Oryza sativa Os01g0925200 (Enoyl coenzyme A hydratase 1, peroxisomal)

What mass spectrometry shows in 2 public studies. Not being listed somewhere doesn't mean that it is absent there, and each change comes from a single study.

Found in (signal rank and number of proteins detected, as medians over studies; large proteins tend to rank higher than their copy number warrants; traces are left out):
leaf — rank 2800 of 7700 (2 studies, 2700 to 2800)
seed — rank 3800 of 6000 (1 study)

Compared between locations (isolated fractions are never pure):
seed vs leaf — Oryza sativa — 1.8× lower (n=3)